**PARP14 – Protein mono-ADP-ribosyltransferase PARP14, Homo sapiens [Q460N5] (entries 1 to 291 of 582)**

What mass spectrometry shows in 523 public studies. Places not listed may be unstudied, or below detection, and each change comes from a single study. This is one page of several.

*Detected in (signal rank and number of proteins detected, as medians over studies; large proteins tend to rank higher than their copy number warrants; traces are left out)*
OCI-Ly1 cells — #120 of 7900 (1 study)
pleura — #290 of 5500 (1 study)
MCF7-TR cells — #240 of 3100 (1 study)
renal proximal tubular epithelial cells (Homo sapiens with BK polyomavirus) — #490 of 7500 (1 study)
renal proximal tubular epithelial cells — #500 of 7500 (1 study)
HFFF-TERT fibroblasts (Homo sapiens with human cytomegalovirus) — #480 of 5800 (1 study)
pericytes — #700 of 6500 (1 study)
urothelial cells (Homo sapiens with BK polyomavirus) — #860 of 7500 (1 study)
kidney tubular epithelial cells — #970 of 9200 (1 study)
urothelial cells — #880 of 7500 (1 study)
SW1990 cells — #880 of 7000 (1 study)
Caco-2 cells — #900 of 7100 (2 studies, 360 to 1400)
Panc 10.05 cells — #830 of 5500 (1 study)
fibroblasts (Homo sapiens with Murine respirovirus) — #970 of 7300 (1 study)
mesangial cells — #970 of 6800 (1 study)
HBLAK cells — #580 of 2400 (1 study)
pericytes (Homo sapiens with Human immunodeficiency virus 1 with Severe acute respiratory syndrome coronavirus 2) — #970 of 6500 (1 study)
pericytes (Homo sapiens with Severe acute respiratory syndrome coronavirus 2) — #970 of 6500 (1 study)
NALM-6 cells — #1100 of 8100 (1 study)
cultured breast cell line — #1000 of 6900 (1 study)
CHME3 cells — #810 of 3800 (1 study)
SNU-C5 cells (Homo sapiens with Escherichia coli) — #1300 of 9100 (1 study)
SCaBER cells — #970 of 5400 (1 study)
BT-20 cells — #1200 of 8100 (1 study)
LS1034 cells — #1200 of 7900 (1 study)
SNU-C5 cells — #1200 of 8000 (1 study)
A2780 cells — #1100 of 6100 (2 studies, 600 to 1600)
OKF6/TERT1 cells — #910 of 4100 (1 study)
bone marrow plasma cells — #1100 of 5900 (1 study)
synovial membrane — #1200 of 7000 (1 study)
coronary artery smooth muscle cells — #930 of 4000 (1 study)
SCC13 cells — #980 of 4400 (1 study)
foreskin fibroblasts — #1300 of 7200 (1 study)
MCF7 and T47D cells — #1300 of 7400 (1 study)
tumor — #1200 of 6200 (1 study)
THP-1 macrophages (Homo sapiens with Vaccinia virus) — #1300 of 7200 (1 study)
KBM-7 cells — #1400 of 7500 (1 study)
HFFF2 cells — #1300 of 6700 (1 study)
SaOS-2 cells — #1400 of 7000 (1 study)
THP-1 cells (Homo sapiens with Mycobacterium marinum) — #920 of 3100 (1 study)
OVCAR-8 cells — #1400 of 6600 (1 study)
pancreatic tumor — #1600 of 8200 (2 studies, 1400 to 1700)
KYSE-270 cells — #1600 of 8300 (1 study)
SET-2 cells — #1400 of 5900 (1 study)
activated CD4+ T cells — #1100 of 3400 (1 study)
lung microvascular endothelial cells — #1200 of 4600 (1 study)
N/TERT-1 keratinocytes — #1500 of 6900 (1 study)
mesenchymal stem cells — #1500 of 6900 (2 studies, 400 to 2700)
HFFF-TERT fibroblasts — #1600 of 6900 (2 studies, 1200 to 1900)
CD4+CCR6+ T cells — #1300 of 5000 (1 study)
SK-MEL-28 cells — #2000 of 11000 (1 study)
iPSC-derived macrophages — #1600 of 7200 (2 studies, 1400 to 1800)
HFF-1 cells (Homo sapiens with Human betaherpesvirus 5) — #1400 of 5100 (1 study)
induced regulatory T cells — #1100 of 3500 (1 study)
BT-549 cells — #1700 of 7200 (2 studies, 1200 to 2100)
iPSC-derived astrocytes (Homo sapiens with JC polyomavirus) — #1700 of 7600 (1 study)
head and neck squamous cell carcinoma tumor — #1900 of 9200 (1 study)
MDA-MB-468 cells — #1600 of 6700 (3 studies, 870 to 2500)
cervical squamous cell carcinoma cells — #1600 of 6300 (1 study)
subcutaneous adipose tissue — #970 of 2200 (1 study)
macrophages — #1200 of 3600 (2 studies, 1100 to 1400)
MRC-5 cells — #1600 of 5900 (1 study)
HFFF-TERT fibroblasts (Homo sapiens with Vaccinia virus) — #1700 of 6900 (2 studies, 1400 to 2000)
TIG-3 cells — #1700 of 6700 (1 study)
KG-1a cells — #1600 of 6000 (1 study)
tumor pericytes — #1600 of 5600 (1 study)
1BR3-hTERT cells — #1800 of 7400 (1 study)
peripheral blood mononuclear cells — #1700 of 6100 (4 studies, 820 to 3800)
cancer-associated fibroblasts — #1700 of 6700 (2 studies, 1400 to 2100)
NIH:OVCAR-3 cells — #1500 of 4900 (1 study)
MOLT-4 cells — #1600 of 5600 (2 studies, 1200 to 2000)
low-grade serous ovarian cancer cells — #1300 of 3400 (1 study)
placenta barrier model — #1800 of 7000 (1 study)
SU.86.86 cells — #2000 of 7900 (1 study)
sputum — #1100 of 2600 (1 study)
HPAC cells — #1700 of 6100 (1 study)
MDA-MB-231-LM2 cells — #1700 of 5600 (1 study)
HFFF-TERT fibroblasts (Homo sapiens with Human betaherpesvirus 5) — #1800 of 6200 (1 study)
meibomian gland carcinoma cells — #1400 of 3800 (1 study)
CD8+ CAR-T cells — #1800 of 6400 (1 study)
bronchial epithelial cells — #1400 of 3700 (1 study)
A549-hACE2 cells — #1900 of 6700 (1 study)
PNT1A cells — #1700 of 5300 (1 study)
CD34+ hematopoietic stem/progenitor cells — #1900 of 7000 (1 study)
A549 cells (Homo sapiens with Influenza B virus) — #1700 of 5300 (1 study)
CD4+ CAR-T cells — #1700 of 5100 (1 study)
Calu-3 cells (Homo sapiens with Severe acute respiratory syndrome coronavirus 2) — #2000 of 7400 (3 studies, 650 to 5000)
MRC-5 cells (Homo sapiens with Simian adenovirus Y25 with Severe acute respiratory syndrome coronavirus 2) — #1800 of 5900 (1 study)
A431 cells — #2100 of 8000 (2 studies, 1900 to 2300)
T24 cells — #2100 of 7700 (2 studies, 1600 to 2600)
HT-29 cells — #2300 of 9100 (3 studies, 940 to 2700)
HEK293 Flp-In cells — #2200 of 8400 (1 study)
fibroblasts — #2100 of 7300 (3 studies, 970 to 2600)
heart left ventricle — #1800 of 5500 (3 studies, 970 to 5500)
A549-hACE2 cells (Homo sapiens with Severe acute respiratory syndrome coronavirus 2) — #2000 of 6700 (1 study)
NCI-H292 cells — #1900 of 6000 (1 study)
monocyte-derived macrophages — #1800 of 5000 (6 studies, 1400 to 1900)
skin fibroblasts — #1700 of 4300 (4 studies, 1200 to 3500)
HMy2.C1R cells — #2200 of 7700 (1 study)
U2OS cells — #2100 of 6600 (10 studies, middle half 1500 to 2200)
T-ALL cells — #2200 of 7500 (1 study)
astrocytes (Homo sapiens with Severe acute respiratory syndrome coronavirus 2) — #1900 of 5600 (1 study)
ARPE-19 cells — #2400 of 8300 (1 study)
astrocytes — #2000 of 5600 (1 study)
lung tumor — #2000 of 5700 (4 studies, 1000 to 3300)
iPSC-derived microglia — #2100 of 6500 (3 studies, 700 to 2900)
fibroblasts (Homo sapiens with Human betaherpesvirus 5) — #2200 of 6900 (1 study)
N/TERT keratinocytes — #1800 of 4700 (1 study)
osteoblasts — #2300 of 7100 (1 study)
blood neutrophils — #1800 of 4500 (3 studies, 900 to 2200)
KURAMOCHI cells — #1900 of 5100 (1 study)
ovarian clear cell carcinoma cells — #2100 of 6100 (1 study)
proximal tubular epithelial cells — #2200 of 6400 (1 study)
H226 cells — #1500 of 3100 (1 study)
KM12L4a cells — #2100 of 5600 (1 study)
lung — #2400 of 7300 (4 studies, 1700 to 2800)
WI-38 cells — #1400 of 2500 (1 study)
HLE-B3 cells — #1900 of 4600 (1 study)
astrocytes (Homo sapiens with Human immunodeficiency virus 1 with Severe acute respiratory syndrome coronavirus 2) — #2100 of 5600 (1 study)
bronchoalveolar lavage fluid — #1900 of 4600 (1 study)
LM2 cells — #2400 of 7400 (1 study)
DKFZ-BT40 cells — #2100 of 5600 (1 study)
memory T cells — #2100 of 5500 (1 study)
DLD-1 cells — #1900 of 4600 (7 studies, 780 to 3200)
HCCLM3 cells — #2200 of 5800 (1 study)
SUM159PT cells — #2300 of 6400 (3 studies, 910 to 4400)
ovarian tumor — #2500 of 7300 (3 studies, 2200 to 3400)
TEX cells — #2400 of 6800 (1 study)
CD4+ T cells — #2600 of 7700 (2 studies, 1600 to 3500)
GSC456 glioblastoma stem cells — #2400 of 7000 (1 study)
melanoma — #2500 of 7400 (2 studies, 1900 to 3200)
LS180 cells — #3100 of 11000 (1 study)
NB4 cells — #1800 of 3800 (1 study)
trophectoderm stem cells — #1600 of 3000 (1 study)
GP2d cells — #2300 of 6200 (1 study)
U251 cells — #2200 of 5400 (3 studies, 1100 to 4200)
soleus muscle — #2300 of 5800 (1 study)
THP-1 cells — #2300 of 6100 (7 studies, 1400 to 4300)
hTERT RPE-1 cells — #2600 of 7800 (2 studies, 1000 to 4200)
HCT-15 cells — #2200 of 5400 (1 study)
AML cells — #2300 of 5800 (2 studies, 1800 to 2800)
BT12 cells — #1500 of 2400 (1 study)
THP-1 macrophages — #2100 of 4800 (5 studies, 1100 to 3100)
umbilical vein endothelial cells — #2300 of 5900 (2 studies, 1700 to 3000)
RT-112 cells — #1500 of 2600 (1 study)
colorectal tumor — #2400 of 6100 (3 studies, 2100 to 3800)
metastatic pancreatic ductal adenocarcinoma tumor — #2600 of 7000 (1 study)
valve interstitial cells — #2700 of 7600 (1 study)
OVCAR-3 cells — #2900 of 8700 (2 studies, 2500 to 3300)
giant cell tumor of bone cells — #2600 of 7000 (1 study)
UM-UC-3 cells — #1700 of 3100 (1 study)
monocytes — #1900 of 3900 (1 study)
HaCaT cells (Homo sapiens with Human alphaherpesvirus 1) — #2400 of 5800 (1 study)
AML blasts — #2400 of 5800 (2 studies)
ES-2 cells — #2200 of 4800 (1 study)
dermal microvascular endothelial cells — #2600 of 6700 (2 studies, 970 to 4100)
JeKo-1 cells — #2300 of 5500 (1 study)
SK-MEL-2 cells — #2800 of 8000 (1 study)
T47D cells — #2300 of 5600 (3 studies, 2100 to 2400)
LPS141 cells — #2900 of 8200 (1 study)
GAMG cells — #2600 of 7000 (2 studies, 1800 to 3500)
ReN-derived astrocytes — #1500 of 2300 (1 study)
MCF7 cells — #2600 of 6700 (16 studies, middle half 1600 to 4100)
colon submucosa/wall — #1800 of 3000 (1 study)
MDA-MB-415 cells — #2000 of 4000 (1 study)
HFFF2 cells (Homo sapiens with Human betaherpesvirus 5) — #2700 of 6800 (1 study)
U937 cells — #2700 of 6800 (2 studies, 1000 to 4400)
H4 cells — #2300 of 5100 (1 study)
iPSC-derived astrocytes — #2700 of 6800 (4 studies, 1500 to 3800)
skeletal muscle — #2400 of 5100 (1 study)
HT-1080 cells — #3100 of 8500 (2 studies, 2500 to 3700)
KG-1 cells — #2600 of 6000 (1 study)
T cells — #2300 of 4800 (4 studies, 1800 to 2800)
SK-BR-3 cells — #2500 of 5600 (1 study)
K029A cells — #2800 of 6600 (1 study)
OCI-AML3 cells — #2300 of 4300 (1 study)
K562 cells — #3100 of 8100 (3 studies, 2200 to 4600)
breast tumor — #2300 of 4500 (4 studies, 1400 to 3300)
HPNE cells — #2400 of 4900 (1 study)
cancer cell lines — #2900 of 6900 (2 studies, 1900 to 3800)
liver sinusoidal endothelial cells — #2900 of 6800 (1 study)
mammary xenograft tumor (Homo sapiens with Mus musculus) — #3100 of 8100 (1 study)
A549 cells (Homo sapiens with Influenza A virus) — #2900 of 7100 (4 studies, 1100 to 5300)
colon — #2400 of 4800 (3 studies, 1300 to 3700)
SKOV3-IP1 cells — #2800 of 6300 (1 study)
MCF10A cells — #3000 of 7400 (3 studies, 1400 to 3200)
intermediate monocytes — #2300 of 4100 (1 study)
hCMEC/D3 cells — #2600 of 5500 (2 studies, 830 to 4400)
NCI-H1568 cells — #3000 of 7200 (1 study)
DAOY cells — #2700 of 5900 (2 studies, 2700 to 2800)
HUVEC — #2900 of 6500 (5 studies, 1400 to 5000)
naive T cells — #2600 of 5400 (1 study)
organotypic epidermis — #2900 of 6700 (1 study)
neutrophils — #1900 of 2800 (1 study)
low-grade serous ovarian carcinoma cell lines — #2700 of 5500 (1 study)
synovial fibroblasts — #2800 of 6000 (1 study)
exocrine pancreas parenchyma — #2800 of 5900 (1 study)
glioblastoma stem cells — #2000 of 2900 (2 studies, 1700 to 2200)
granulosa cells — #2500 of 4600 (1 study)
liver — #2700 of 5300 (9 studies, middle half 2400 to 3100)
glioma stem cells — #3100 of 7000 (3 studies, 2000 to 3600)
limbal epithelial stem cells — #2400 of 4100 (1 study)
liver spheroids — #2800 of 5900 (1 study)
vertebra bone marrow — #2700 of 5400 (1 study)
SEM cells — #3300 of 8100 (1 study)
A549 cells (Homo sapiens with Simian adenovirus Y25 with Severe acute respiratory syndrome coronavirus 2) — #3000 of 6400 (1 study)
KGN cells — #2400 of 4100 (3 studies, 2100 to 2600)
gastric cancer cell lines — #3200 of 7500 (1 study)
SQ20B cells — #2100 of 3200 (1 study)
peripheral blood leukemia cells — #2800 of 5600 (3 studies, 2700 to 3600)
EGI-1 cells — #2900 of 5800 (1 study)
urinary bladder — #2500 of 4600 (1 study)
glioblastoma cells — #3200 of 7200 (3 studies, 1500 to 3400)
blood platelets — #2400 of 4100 (1 study)
DKFZ-BT66 cells — #2900 of 5700 (1 study)
peripheral blood AML blasts — #2800 of 5500 (1 study)
induced hepatocytes — #2900 of 5900 (1 study)
CaOV3 cells — #2700 of 5000 (1 study)
HFF-1 cells — #3300 of 7200 (2 studies, 3200 to 3400)
bone marrow mesenchymal stem cells — #3200 of 7100 (1 study)
ileum — #2300 of 3500 (1 study)
BT-474 cells — #3400 of 7700 (2 studies, 1700 to 5100)
keratinocytes — #2500 of 4300 (3 studies, 2200 to 2700)
tonsil — #2700 of 5000 (1 study)
colorectal cancer organoids — #3100 of 6300 (2 studies, 2500 to 3700)
oral squamous cell carcinoma — #2600 of 4600 (1 study)
OECM-1 cells — #3200 of 6700 (1 study)
esophagus — #3000 of 5800 (3 studies, 320 to 3100)
RKO cells — #3200 of 6500 (6 studies, 980 to 4100)
BxPC-3 cells — #2300 of 3400 (2 studies)
BT40 cells — #2700 of 4600 (1 study)
microglia — #3400 of 7200 (1 study)
intestinal epithelial cell monolayers — #2900 of 5500 (1 study)
NCI-H1975 cells — #3500 of 7900 (1 study)
AGS cells — #3200 of 6400 (2 studies, 2700 to 3600)
IGROV1 cells — #2900 of 5200 (1 study)
RPMI-8226 cells — #3100 of 6200 (2 studies, 2000 to 4300)
A-498 cells — #3500 of 7400 (1 study)
mature monocyte-derived dendritic cells — #2500 of 3800 (1 study)
patient-derived tumoroids — #3300 of 6600 (1 study)
bone marrow stromal stem cells — #2500 of 3700 (1 study)
pancreatic islets — #2800 of 4700 (1 study)
cholangiocytes — #3500 of 7500 (1 study)
HaCaT cells — #3700 of 8400 (3 studies, 2400 to 4400)
pancreatic stroma — #3000 of 5300 (1 study)
dermal fibroblasts — #3200 of 6100 (4 studies, 2000 to 3900)
SeAx cells — #2400 of 3500 (1 study)
Jurkat cells — #3500 of 7500 (8 studies, middle half 2100 to 4400)
kidney cortex — #3200 of 6200 (1 study)
OE33 cells — #3000 of 5500 (1 study)
THP-1 cells (Homo sapiens with Semliki Forest virus) — #2900 of 4900 (1 study)
Calu-3 cells — #3500 of 7400 (2 studies, 2200 to 4900)
epidermis of skin equivalent — #2500 of 3700 (1 study)
hESC-derived organoids — #3500 of 7200 (1 study)
A549 cells (Homo sapiens with Severe acute respiratory syndrome coronavirus 2) — #3200 of 6000 (2 studies, 3100 to 3200)
Huh7 cells (Homo sapiens with Severe acute respiratory syndrome coronavirus 2) — #3200 of 5900 (2 studies, 1400 to 4900)
skin — #2900 of 5000 (2 studies, 2900 to 3000)
hepatocytes — #3000 of 5100 (1 study)
pelvis bone marrow — #3100 of 5500 (1 study)
ovarian carcinoma — #2800 of 4400 (1 study)
mobilized peripheral blood CD34+ cells — #3800 of 8300 (1 study)
KM12C cells — #3400 of 6800 (1 study)
dental pulp stem cells — #2800 of 4400 (1 study)
gingival fibroblasts (Homo sapiens with Human alphaherpesvirus 1) — #3000 of 5200 (1 study)
OVSAHO cells — #3000 of 5000 (1 study)
U-87 MG cells — #3100 of 5500 (2 studies, 860 to 5300)
NB1 cells — #3800 of 8300 (2 studies, 2900 to 4800)
pancreatic cancer cells — #3500 of 7000 (2 studies, 1900 to 5100)
BLM cells — #3700 of 7700 (1 study)
Hs 578T cells — #3200 of 5600 (2 studies, 3000 to 3300)
PSN1 cells — #4000 of 8900 (1 study)
LM3 cells — #3100 of 5300 (1 study)
iPSC-derived cardiomyocytes — #3300 of 6000 (1 study)
Mono-Mac-6 cells — #3300 of 6000 (1 study)
monocyte-derived mature dendritic cells — #2700 of 3900 (1 study)
MUTZ-3 cells — #2800 of 4200 (1 study)
PC-3 cells — #3700 of 7500 (5 studies, 2300 to 5300)
BJ-5ta cells — #3500 of 6400 (1 study)
TT cells — #3900 of 8100 (1 study)
SNU-387 cells — #3400 of 6300 (2 studies, 2100 to 4800)
colon organoids — #3200 of 5400 (2 studies, 1300 to 5100)
MDA-MB-231 cells — #3700 of 7300 (8 studies, middle half 2700 to 4400)
colon mucosa — #3000 of 4900 (1 study)
nasal mucosa — #2800 of 4000 (1 study)
OCI-AML2 cells — #3400 of 6100 (1 study)
EOL-1 cells — #3400 of 5900 (1 study)
HEL92.1.7 cells — #3400 of 5800 (1 study)
cultured cancer cells — #4000 of 8300 (1 study)
dermal lymphatic endothelial cells — #3000 of 4600 (1 study)
lymphoma cell lines — #4200 of 9100 (1 study)
OV81.2 cells — #3800 of 7200 (1 study)